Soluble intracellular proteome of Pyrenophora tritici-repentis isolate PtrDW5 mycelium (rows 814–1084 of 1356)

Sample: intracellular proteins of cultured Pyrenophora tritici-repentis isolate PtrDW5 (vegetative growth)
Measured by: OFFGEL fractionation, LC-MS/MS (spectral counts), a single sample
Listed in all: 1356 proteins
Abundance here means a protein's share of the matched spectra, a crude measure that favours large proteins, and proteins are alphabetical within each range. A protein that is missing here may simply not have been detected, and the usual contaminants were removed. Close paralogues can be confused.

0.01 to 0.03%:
gene_or_accession,protein_name
PTRT_00048,Pyrenophora tritici-repentis protein phosphatase PP2A regulatory subunit A (614 aa)
PTRT_00090,Pyrenophora tritici-repentis inosine-uridine preferring nucleoside hydrolase (471 aa)
PTRT_00168,Pyrenophora tritici-repentis conserved hypothetical protein (123 aa)
PTRT_00196,Pyrenophora tritici-repentis phenylalanyl-tRNA synthetase beta chain (594 aa)
PTRT_00197,Pyrenophora tritici-repentis MAP kinase kinase MKK2/SSP33 (485 aa)
PTRT_00241,Pyrenophora tritici-repentis GTP-binding protein 128up (372 aa)
PTRT_00331,Pyrenophora tritici-repentis NAD dependent epimerase/dehydratase family protein (296 aa)
PTRT_00524,Pyrenophora tritici-repentis phenol 2-monooxygenase (632 aa)
PTRT_00525,Pyrenophora tritici-repentis zinc finger containing protein (340 aa)
PTRT_00667,Pyrenophora tritici-repentis conserved hypothetical protein (623 aa)
PTRT_00787,Pyrenophora tritici-repentis cytosolic Cu/Zn superoxide dismutase (246 aa)
PTRT_00847,Pyrenophora tritici-repentis tubulin beta chain (448 aa)
PTRT_00959,Pyrenophora tritici-repentis centromere/microtubule-binding protein CBF5 (500 aa)
PTRT_00960,Pyrenophora tritici-repentis conserved hypothetical protein (354 aa)
PTRT_01072,Pyrenophora tritici-repentis esterase/lipase/thioesterase (344 aa)
PTRT_01082,Pyrenophora tritici-repentis S-phase kinase-associated protein 1A (171 aa)
PTRT_01121,Pyrenophora tritici-repentis conserved hypothetical protein (2348 aa)
PTRT_01136,Pyrenophora tritici-repentis 5-proFAR isomerase (259 aa)
PTRT_01144,Pyrenophora tritici-repentis glycyl-tRNA synthetase (658 aa)
PTRT_01337,Pyrenophora tritici-repentis conserved hypothetical protein (217 aa)
PTRT_01457,Pyrenophora tritici-repentis SWI-SNF complex subunit (BAF60b) (492 aa)
PTRT_01474,Pyrenophora tritici-repentis conserved hypothetical protein (213 aa)
PTRT_01521,Pyrenophora tritici-repentis DlpA domain containing protein (238 aa)
PTRT_01534,Pyrenophora tritici-repentis riboflavin biosynthesis protein ribAB (257 aa)
PTRT_01746,Pyrenophora tritici-repentis Sec23/Sec24 family protein (1020 aa)
PTRT_02002,Pyrenophora tritici-repentis spherulin-1B precursor (276 aa)
PTRT_02062,Pyrenophora tritici-repentis hypothetical protein (9694 aa)
PTRT_02088,Pyrenophora tritici-repentis catalase (552 aa)
PTRT_02200,Pyrenophora tritici-repentis conserved hypothetical protein (292 aa)
PTRT_02265,Pyrenophora tritici-repentis arsenical pump-driving ATPase (340 aa)
PTRT_02338,Pyrenophora tritici-repentis conserved hypothetical protein (228 aa)
PTRT_02392,Pyrenophora tritici-repentis NAD synthetase 1 (730 aa)
PTRT_02451,Pyrenophora tritici-repentis conserved hypothetical protein (316 aa)
PTRT_02519,Pyrenophora tritici-repentis ribose-phosphate pyrophosphokinase (469 aa)
PTRT_02788,Pyrenophora tritici-repentis proteasome subunit beta type-2 (183 aa)
PTRT_02838,Pyrenophora tritici-repentis WW domain containing protein (1438 aa)
PTRT_02900,Pyrenophora tritici-repentis polyA nuclease (1413 aa)
PTRT_03050,Pyrenophora tritici-repentis SH3 domain containing protein (1210 aa)
PTRT_03061,Pyrenophora tritici-repentis chitin binding protein (495 aa)
PTRT_03079,Pyrenophora tritici-repentis conserved hypothetical protein (167 aa)
PTRT_03142,Pyrenophora tritici-repentis hypothetical protein (86 aa)
PTRT_03279,Pyrenophora tritici-repentis histone H2B (139 aa)
PTRT_03362,Pyrenophora tritici-repentis conserved hypothetical protein (143 aa)
PTRT_03385,Pyrenophora tritici-repentis 40S ribosomal protein S26E (123 aa)
PTRT_03498,Pyrenophora tritici-repentis GTP-binding protein yptV1 (209 aa)
PTRT_03539,Pyrenophora tritici-repentis hypothetical protein (59 aa)
PTRT_03563,Pyrenophora tritici-repentis conserved hypothetical protein (335 aa)
PTRT_03574,Pyrenophora tritici-repentis retinol dehydrogenase 12 (347 aa)
PTRT_03621,Pyrenophora tritici-repentis conserved hypothetical protein (1677 aa)
PTRT_03834,Pyrenophora tritici-repentis WD repeat containing protein 61 (333 aa)
PTRT_03836,Pyrenophora tritici-repentis Poly(A)+ RNA export protein (363 aa)
PTRT_03857,Pyrenophora tritici-repentis N-acetyltransferase complex ARD1 subunit (220 aa)
PTRT_03875,Pyrenophora tritici-repentis cytosolic iron-sulfur protein assembly protein 1 (432 aa)
PTRT_04008,Pyrenophora tritici-repentis glucosidase I (814 aa)
PTRT_04181,Pyrenophora tritici-repentis developmental regulator flbA (656 aa)
PTRT_04212,Pyrenophora tritici-repentis branched-chain-amino-acid aminotransferase (448 aa)
PTRT_04246,Pyrenophora tritici-repentis cytochrome P450 monooxigenase GliC2 (492 aa)
PTRT_04336,Pyrenophora tritici-repentis acyl-coenzyme A oxidase 1 (695 aa)
PTRT_04411,Pyrenophora tritici-repentis conserved hypothetical protein (314 aa)
PTRT_04455,Pyrenophora tritici-repentis 3-phytase A precursor (558 aa)
PTRT_04504,Pyrenophora tritici-repentis methyltransferase LaeA (308 aa)
PTRT_04546,Pyrenophora tritici-repentis arrestin (462 aa)
PTRT_04710,Pyrenophora tritici-repentis oxidoreductase domain containing protein (256 aa)
PTRT_04744,Pyrenophora tritici-repentis catalase A (741 aa)
PTRT_04809,Pyrenophora tritici-repentis zinc knuckle domain containing protein (216 aa)
PTRT_04959,Pyrenophora tritici-repentis acetylxylan esterase precursor (452 aa)
PTRT_05109,Pyrenophora tritici-repentis phasmid Socket Absent family protein (691 aa)
PTRT_05110,"Pyrenophora tritici-repentis electron transfer flavoprotein subunit alpha, mitochondrial precursor (338 aa)"
PTRT_05239,Pyrenophora tritici-repentis eukaryotic translation initiation factor 2 subunit alpha (312 aa)
PTRT_05299,"Pyrenophora tritici-repentis arabinogalactan endo-1,4-beta-galactosidase (200 aa)"
PTRT_05469,Pyrenophora tritici-repentis conserved hypothetical protein (181 aa)
PTRT_05488,Pyrenophora tritici-repentis eukaryotic translation initiation factor 4E type 3-A (340 aa)
PTRT_05575,Pyrenophora tritici-repentis DNA-directed RNA polymerase subunit D (335 aa)
PTRT_05650,"Pyrenophora tritici-repentis mannan endo-1,6-alpha-mannosidase DCW1 precursor (450 aa)"
PTRT_05716,Pyrenophora tritici-repentis glutamate carboxypeptidase 2 (708 aa)
PTRT_05794,Pyrenophora tritici-repentis hypothetical protein (238 aa)
PTRT_05825,Pyrenophora tritici-repentis conserved hypothetical protein (1174 aa)
PTRT_05946,Pyrenophora tritici-repentis guanosine-diphosphatase (580 aa)
PTRT_05975,Pyrenophora tritici-repentis conserved hypothetical protein (268 aa)
PTRT_06028,Pyrenophora tritici-repentis predicted protein (239 aa)
PTRT_06073,Pyrenophora tritici-repentis conserved hypothetical protein (375 aa)
PTRT_06242,Pyrenophora tritici-repentis protein translation factor SUI1 (118 aa)
PTRT_06267,Pyrenophora tritici-repentis hypothetical protein (137 aa)
PTRT_06316,Pyrenophora tritici-repentis hypothetical protein (283 aa)
PTRT_06433,Pyrenophora tritici-repentis acetylcholinesterase precursor (551 aa)
PTRT_06439,Pyrenophora tritici-repentis hypothetical protein (82 aa)
PTRT_06537,Pyrenophora tritici-repentis riboflavin kinase (214 aa)
PTRT_06649,Pyrenophora tritici-repentis conserved hypothetical protein (218 aa)
PTRT_06664,Pyrenophora tritici-repentis multicopy enhancer of UAS2 (314 aa)
PTRT_06791,Pyrenophora tritici-repentis acetamidase (533 aa)
PTRT_06805,Pyrenophora tritici-repentis eukaryotic peptide chain release factor GTP-binding subunit (719 aa)
PTRT_06807,Pyrenophora tritici-repentis BSD domain containing protein (456 aa)
PTRT_06820,Pyrenophora tritici-repentis Carbon catabolite repression protein CreD (572 aa)
PTRT_06910,Pyrenophora tritici-repentis aspartyl aminopeptidase (506 aa)
PTRT_06937,Pyrenophora tritici-repentis predicted protein (1434 aa)
PTRT_06956,Pyrenophora tritici-repentis predicted protein (231 aa)
PTRT_07008,Pyrenophora tritici-repentis hypothetical protein (154 aa)
PTRT_07060,Pyrenophora tritici-repentis 2-succinylbenzoate-CoA ligase (556 aa)
PTRT_07133,Pyrenophora tritici-repentis phospho-2-dehydro-3-deoxyheptonate aldolase (517 aa)
PTRT_07196,Pyrenophora tritici-repentis conserved hypothetical protein (293 aa)
PTRT_07210,Pyrenophora tritici-repentis ANTH domain containing protein (1051 aa)
PTRT_07268,Pyrenophora tritici-repentis alternative splicing regulator (290 aa)
PTRT_07284,Pyrenophora tritici-repentis fumarylacetoacetate hydrolase family protein (248 aa)
PTRT_07370,Pyrenophora tritici-repentis peroxiredoxin TSA1 (225 aa)
PTRT_07374,Pyrenophora tritici-repentis cell division control protein 42 precursor (202 aa)
PTRT_07435,Pyrenophora tritici-repentis nicotinate phosphoribosyltransferase (491 aa)
PTRT_07460,Pyrenophora tritici-repentis DNAJ domain containing protein (498 aa)
PTRT_07544,Pyrenophora tritici-repentis Zn-dependent hydrolases (296 aa)
PTRT_07620,Pyrenophora tritici-repentis conserved hypothetical protein (142 aa)
PTRT_07641,Pyrenophora tritici-repentis conserved hypothetical protein (215 aa)
PTRT_07950,Pyrenophora tritici-repentis acyl-CoA dehydrogenase family member 11 (370 aa)
PTRT_08097,Pyrenophora tritici-repentis dynamin-1 (821 aa)
PTRT_08110,Pyrenophora tritici-repentis protein phosphatase 2A regulatory B subunit (488 aa)
PTRT_08249,Pyrenophora tritici-repentis 12-oxophytodienoate reductase 1 (367 aa)
PTRT_08307,Pyrenophora tritici-repentis peroxisomal membrane anchor protein (Pex14) (370 aa)
PTRT_08462,Pyrenophora tritici-repentis conserved hypothetical protein (291 aa)
PTRT_08478,Pyrenophora tritici-repentis riboflavin synthase alpha chain (237 aa)
PTRT_08512,Pyrenophora tritici-repentis choline dehydrogenase (647 aa)
PTRT_08638,Pyrenophora tritici-repentis dolichol-phosphate mannosyltransferase (245 aa)
PTRT_08688,Pyrenophora tritici-repentis kynureninase (518 aa)
PTRT_08714,Pyrenophora tritici-repentis proteasome subunit beta type-3 (206 aa)
PTRT_08832,"Pyrenophora tritici-repentis 3-hydroxyisobutyrate dehydrogenase, mitochondrial precursor (299 aa)"
PTRT_08856,Pyrenophora tritici-repentis conserved hypothetical protein (431 aa)
PTRT_08857,Pyrenophora tritici-repentis conserved hypothetical protein (121 aa)
PTRT_08894,Pyrenophora tritici-repentis conserved hypothetical protein (272 aa)
PTRT_08925,Pyrenophora tritici-repentis conserved hypothetical protein (155 aa)
PTRT_08931,Pyrenophora tritici-repentis hypothetical protein (548 aa)
PTRT_08992,Pyrenophora tritici-repentis choline dehydrogenase (578 aa)
PTRT_09094,Pyrenophora tritici-repentis chitinase 18-4 (457 aa)
PTRT_09276,"Pyrenophora tritici-repentis isochorismatase domain-containing protein 2A, mitochondrial precursor (233 aa)"
PTRT_09590,Pyrenophora tritici-repentis phosphoprotein phosphatase (565 aa)
PTRT_09639,Pyrenophora tritici-repentis conserved hypothetical protein (521 aa)
PTRT_09685,Pyrenophora tritici-repentis sorting nexin-41 (610 aa)
PTRT_09751,Pyrenophora tritici-repentis conserved hypothetical protein (304 aa)
PTRT_09867,Pyrenophora tritici-repentis actin-6 (390 aa)
PTRT_09911,Pyrenophora tritici-repentis DNA-binding protein SMUBP-2 (1080 aa)
PTRT_09979,Pyrenophora tritici-repentis hypothetical protein (359 aa)
PTRT_10025,Pyrenophora tritici-repentis conserved hypothetical protein (743 aa)
PTRT_10119,Pyrenophora tritici-repentis conserved hypothetical protein (161 aa)
PTRT_10143,Pyrenophora tritici-repentis 3-phytase B precursor (474 aa)
PTRT_10225,Pyrenophora tritici-repentis conserved hypothetical protein (506 aa)
PTRT_10245,Pyrenophora tritici-repentis conserved hypothetical protein (175 aa)
PTRT_10411,Pyrenophora tritici-repentis conserved hypothetical protein (350 aa)
PTRT_10539,Pyrenophora tritici-repentis bile acid 7-dehydroxylase 1/3 (287 aa)
PTRT_10615,Pyrenophora tritici-repentis RING-6 protein (309 aa)
PTRT_10741,Pyrenophora tritici-repentis conserved hypothetical protein (511 aa)
PTRT_10756,Pyrenophora tritici-repentis conserved hypothetical protein (660 aa)
PTRT_10886,Pyrenophora tritici-repentis DEAD/DEAH box helicase (1775 aa)
PTRT_10950,Pyrenophora tritici-repentis 3-phytase B precursor (556 aa)
PTRT_10983,"Pyrenophora tritici-repentis 1,3-beta-glucanosyltransferase gel1 precursor (453 aa)"
PTRT_11035,Pyrenophora tritici-repentis cleavage and polyadenylation specificity factor subunit 5 (262 aa)
PTRT_11084,Pyrenophora tritici-repentis ribokinase (327 aa)
PTRT_11126,Pyrenophora tritici-repentis phosphatidylglycerol/phosphatidylinositol transfer protein precursor (168 aa)
PTRT_11181,Pyrenophora tritici-repentis predicted protein (335 aa)
PTRT_11275,Pyrenophora tritici-repentis leucine aminopeptidase 2 (390 aa)
PTRT_11443,Pyrenophora tritici-repentis heterogeneous nuclear ribonucleoprotein D0 (443 aa)
PTRT_11511,Pyrenophora tritici-repentis 5-oxoprolinase (1397 aa)
PTRT_11560,Pyrenophora tritici-repentis alpha-arabinofuranosidase II (369 aa)
PTRT_11669,Pyrenophora tritici-repentis chaperone protein dnaJ (421 aa)
PTRT_11698,Pyrenophora tritici-repentis predicted protein (356 aa)

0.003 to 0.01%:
id,name
PTRT_00006,Pyrenophora tritici-repentis hypothetical protein (209 aa)
PTRT_00041,Pyrenophora tritici-repentis hypothetical protein (393 aa)
PTRT_00251,Pyrenophora tritici-repentis GTP-binding protein YPT52 (244 aa)
PTRT_00311,Pyrenophora tritici-repentis formyltetrahydrofolate deformylase hydrolase (283 aa)
PTRT_00333,Pyrenophora tritici-repentis glutathione S-transferase II (268 aa)
PTRT_00396,Pyrenophora tritici-repentis Rho1 guanine nucleotide exchange factor 1 (1274 aa)
PTRT_00415,Pyrenophora tritici-repentis conserved hypothetical protein (620 aa)
PTRT_00461,Pyrenophora tritici-repentis conserved hypothetical protein (259 aa)
PTRT_00744,Pyrenophora tritici-repentis small glutamine-rich tetratricopeptide repeat-containing protein A (376 aa)
PTRT_00802,Pyrenophora tritici-repentis conserved hypothetical protein (70 aa)
PTRT_00880,"Pyrenophora tritici-repentis homogentisate 1,2-dioxygenase (475 aa)"
PTRT_00905,Pyrenophora tritici-repentis 2-deoxyglucose-6-phosphate phosphatase 2 (219 aa)
PTRT_00994,Pyrenophora tritici-repentis rheb small monomeric GTPase RhbA (187 aa)
PTRT_01070,Pyrenophora tritici-repentis hypothetical protein (325 aa)
PTRT_01105,Pyrenophora tritici-repentis conserved hypothetical protein (151 aa)
PTRT_01124,Pyrenophora tritici-repentis glutathione synthetase large chain (514 aa)
PTRT_01175,Pyrenophora tritici-repentis arginine biosynthesis bifunctional protein argJ (463 aa)
PTRT_01200,Pyrenophora tritici-repentis cyanovirin-N family protein (107 aa)
PTRT_01214,Pyrenophora tritici-repentis conserved hypothetical protein (809 aa)
PTRT_01224,Pyrenophora tritici-repentis conserved hypothetical protein (232 aa)
PTRT_01305,Pyrenophora tritici-repentis copper methylamine oxidase precursor (677 aa)
PTRT_01510,Pyrenophora tritici-repentis hypothetical protein (978 aa)
PTRT_01529,Pyrenophora tritici-repentis platelet-activating factor acetylhydrolase IB alpha subunit (462 aa)
PTRT_01929,Pyrenophora tritici-repentis thioesterase family protein (153 aa)
PTRT_02030,Pyrenophora tritici-repentis conserved hypothetical protein (2320 aa)
PTRT_02066,Pyrenophora tritici-repentis hypothetical protein (806 aa)
PTRT_02274,Pyrenophora tritici-repentis RNP domain containing protein (290 aa)
PTRT_02529,Pyrenophora tritici-repentis CCR4-NOT transcription complex (632 aa)
PTRT_02895,Pyrenophora tritici-repentis prenylated Rab acceptor 1 (177 aa)
PTRT_03009,Pyrenophora tritici-repentis LSM domain containing protein (90 aa)
PTRT_03017,Pyrenophora tritici-repentis conserved hypothetical protein (282 aa)
PTRT_03072,Pyrenophora tritici-repentis conserved hypothetical protein (228 aa)
PTRT_03280,Pyrenophora tritici-repentis histone H2A (135 aa)
PTRT_03383,Pyrenophora tritici-repentis CBS and PB1 domain containing protein (667 aa)
PTRT_03666,Pyrenophora tritici-repentis conserved hypothetical protein (1469 aa)
PTRT_03695,Pyrenophora tritici-repentis coproporphyrinogen III oxidase (428 aa)
PTRT_03759,Pyrenophora tritici-repentis hypothetical protein (114 aa)
PTRT_03962,Pyrenophora tritici-repentis NADH oxidase (450 aa)
PTRT_04082,Pyrenophora tritici-repentis NADP-specific glutamate dehydrogenase (449 aa)
PTRT_04120,Pyrenophora tritici-repentis conserved hypothetical protein (794 aa)
PTRT_04139,Pyrenophora tritici-repentis retrograde transporter (201 aa)
PTRT_04168,Pyrenophora tritici-repentis glutathione reductase (505 aa)
PTRT_04214,Pyrenophora tritici-repentis E3 ubiquitin-protein ligase NEDD4 (818 aa)
PTRT_04337,Pyrenophora tritici-repentis protein phosphatase 2C isoform gamma (447 aa)
PTRT_04463,Pyrenophora tritici-repentis cell cycle control protein cwf17 (400 aa)
PTRT_04548,Pyrenophora tritici-repentis vacuolar ATPase (114 aa)
PTRT_04663,Pyrenophora tritici-repentis conserved hypothetical protein (435 aa)
PTRT_04692,Pyrenophora tritici-repentis conserved hypothetical protein (249 aa)
PTRT_04933,Pyrenophora tritici-repentis hypothetical protein (351 aa)
PTRT_05003,Pyrenophora tritici-repentis eukaryotic translation initiation factor 5B (1032 aa)
PTRT_05194,Pyrenophora tritici-repentis 2-dehydropantoate 2-reductase (340 aa)
PTRT_05209,Pyrenophora tritici-repentis conserved hypothetical protein (230 aa)
PTRT_05231,Pyrenophora tritici-repentis cullin-2 (770 aa)
PTRT_05234,Pyrenophora tritici-repentis ethanolamine utilization protein eutT (148 aa)
PTRT_05369,Pyrenophora tritici-repentis conserved hypothetical protein (119 aa)
PTRT_05521,Pyrenophora tritici-repentis small nuclear ribonucleoprotein Sm D3 (119 aa)
PTRT_05592,Pyrenophora tritici-repentis elongation factor 3 (1114 aa)
PTRT_05661,Pyrenophora tritici-repentis NADP-dependent alcohol dehydrogenase C (364 aa)
PTRT_05692,Pyrenophora tritici-repentis small COPII coat GTPase sar1 (168 aa)
PTRT_05747,Pyrenophora tritici-repentis Rho-GTPase-activating protein 5 (1016 aa)
PTRT_05753,Pyrenophora tritici-repentis U1 small nuclear ribonucleoprotein 70 kDa protein (409 aa)
PTRT_05978,Pyrenophora tritici-repentis phenol 2-monooxygenase (617 aa)
PTRT_06107,Pyrenophora tritici-repentis peptidyl-prolyl cis-trans isomerase (167 aa)
PTRT_06313,"Pyrenophora tritici-repentis 1,3-beta-glucanosyltransferase gel4 precursor (536 aa)"
PTRT_06363,Pyrenophora tritici-repentis RING finger domain containing protein (778 aa)
PTRT_06788,Pyrenophora tritici-repentis beta-xylosidase (757 aa)
PTRT_06817,Pyrenophora tritici-repentis conserved hypothetical protein (1074 aa)
PTRT_06960,Pyrenophora tritici-repentis coatomer subunit gamma (917 aa)
PTRT_07235,Pyrenophora tritici-repentis D-arabinitol 2-dehydrogenase (236 aa)
PTRT_07309,Pyrenophora tritici-repentis dolichyl-phosphate-mannose-protein mannosyltransferase 1 (976 aa)
PTRT_07340,Pyrenophora tritici-repentis beta-chimaerin (519 aa)
PTRT_07360,Pyrenophora tritici-repentis beta-xylosidase (1000 aa)
PTRT_07379,Pyrenophora tritici-repentis FAD binding domain containing protein (507 aa)
PTRT_07574,Pyrenophora tritici-repentis COP9 signalosome complex subunit 4 (418 aa)
PTRT_07591,Pyrenophora tritici-repentis transcription elongation factor S-II (307 aa)
PTRT_07677,Pyrenophora tritici-repentis para-nitrobenzyl esterase (543 aa)
PTRT_07750,Pyrenophora tritici-repentis ATP-dependent RNA helicase eIF4A (397 aa)
PTRT_07871,Pyrenophora tritici-repentis conserved hypothetical protein (198 aa)
PTRT_07955,Pyrenophora tritici-repentis KEX1 protease precursor (839 aa)
PTRT_07990,Pyrenophora tritici-repentis voltage-gated potassium channel subunit beta-1 channel subunit beta-1 (341 aa)
PTRT_08108,Pyrenophora tritici-repentis signal sequence binding protein (1492 aa)
PTRT_08112,"Pyrenophora tritici-repentis succinate dehydrogenase flavoprotein subunit, mitochondrial precursor (648 aa)"
PTRT_08115,Pyrenophora tritici-repentis RNA binding domain containing protein (320 aa)
PTRT_08615,Pyrenophora tritici-repentis galactokinase (518 aa)
PTRT_08907,Pyrenophora tritici-repentis ubiquitin-like modifier SUMO (98 aa)
PTRT_08918,Pyrenophora tritici-repentis conserved hypothetical protein (387 aa)
PTRT_09020,Pyrenophora tritici-repentis leupeptin-inactivating enzyme 1 precursor (515 aa)
PTRT_09136,Pyrenophora tritici-repentis ras-like protein (212 aa)
PTRT_09551,Pyrenophora tritici-repentis WD repeat containing protein 26 (1335 aa)
PTRT_09750,Pyrenophora tritici-repentis choline dehydrogenase (633 aa)
PTRT_09938,Pyrenophora tritici-repentis cyanate hydratase (202 aa)
PTRT_10202,Pyrenophora tritici-repentis coatomer subunit delta (505 aa)
PTRT_10215,Pyrenophora tritici-repentis predicted protein (637 aa)
PTRT_10319,Pyrenophora tritici-repentis 60S ribosomal protein L34-B (115 aa)
PTRT_10682,Pyrenophora tritici-repentis cell wall glucanase (Utr2) (450 aa)
PTRT_10794,Pyrenophora tritici-repentis RNA binding protein (1108 aa)
PTRT_10865,Pyrenophora tritici-repentis histone acetyltransferase type B subunit 2 (432 aa)
PTRT_10970,Pyrenophora tritici-repentis hypothetical protein (493 aa)
PTRT_11063,Pyrenophora tritici-repentis AP-2 complex subunit mu (446 aa)
PTRT_11102,Pyrenophora tritici-repentis conserved hypothetical protein (163 aa)
PTRT_11105,Pyrenophora tritici-repentis conserved hypothetical protein (117 aa)
PTRT_11164,Pyrenophora tritici-repentis RNA polymerase II accessory factor (422 aa)
PTRT_11179,Pyrenophora tritici-repentis rab GDP-dissociation inhibitor (467 aa)
PTRT_11188,Pyrenophora tritici-repentis conserved hypothetical protein (385 aa)
PTRT_11202,Pyrenophora tritici-repentis predicted protein (563 aa)
PTRT_11262,Pyrenophora tritici-repentis Xaa-Pro dipeptidase (464 aa)
PTRT_11263,Pyrenophora tritici-repentis conserved hypothetical protein (269 aa)
PTRT_11418,Pyrenophora tritici-repentis conserved hypothetical protein (403 aa)
PTRT_11494,"Pyrenophora tritici-repentis endo-beta-1,3-glucanase (647 aa)"
PTRT_11579,Pyrenophora tritici-repentis mitochondrial FAD-linked sulfhydryl oxidase ERV1 (186 aa)
PTRT_11711,Pyrenophora tritici-repentis peroxiredoxin-6 (257 aa)